== PF3D7_1218400 (Triose or hexose phosphate/phosphate translocator, putative) in Plasmodium falciparum [Q8I5M4] ==

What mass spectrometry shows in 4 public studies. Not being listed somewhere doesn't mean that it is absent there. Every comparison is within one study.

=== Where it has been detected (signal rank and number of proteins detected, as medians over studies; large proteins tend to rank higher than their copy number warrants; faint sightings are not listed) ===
* gametocytes | #1400 of 4300 (1 study)
* cultured cells (Plasmodium falciparum with Homo sapiens) | #1700 of 2500 (1 study)
* cultured cells | #2400 of 3800 (2 studies, 1900 to 2800)
* asexual blood stage (Plasmodium falciparum with Homo sapiens) | #3200 of 5900 (1 study)